# TLL2 – Metalloendopeptidase, Bos taurus

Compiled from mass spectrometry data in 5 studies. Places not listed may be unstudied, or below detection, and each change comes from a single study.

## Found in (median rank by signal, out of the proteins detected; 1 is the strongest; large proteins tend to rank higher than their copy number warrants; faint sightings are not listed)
- 4-6 cell embryo  rank 97 of 1600 (1 study)
- 8-12 cell embryo  rank 110 of 1600 (1 study)
- embryo  rank 120 of 1700 (1 study)
- oocytes  rank 86 of 700 (2 studies, 25 to 150)
- blastocyst  rank 150 of 2200 (2 studies, 140 to 160)